== Electron transfer flavoprotein-ubiquinone oxidoreductase (TCDM_01708) in Trypanosoma cruzi [V5BTC8] ==

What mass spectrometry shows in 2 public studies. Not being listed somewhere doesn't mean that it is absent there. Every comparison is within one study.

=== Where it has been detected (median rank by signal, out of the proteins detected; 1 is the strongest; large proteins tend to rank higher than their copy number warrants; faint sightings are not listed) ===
- cultured cells [#1500 of 3700 (1 study)]

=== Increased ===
- Trypanosoma cruzi Sylvio X10 metacyclic trypomastigotes purified from culture vs Trypanosoma cruzi Sylvio X10 epimastigotes from axenic culture | metacyclic trypomastigotes vs epimastigotes | 4x (n=4)
- Trypanosoma cruzi Sylvio X10 amastigotes purified from infected H9-C2 cardiomyocyte cultures vs Trypanosoma cruzi Sylvio X10 epimastigotes from axenic culture | amastigotes vs epimastigotes | 4.3x (n=4)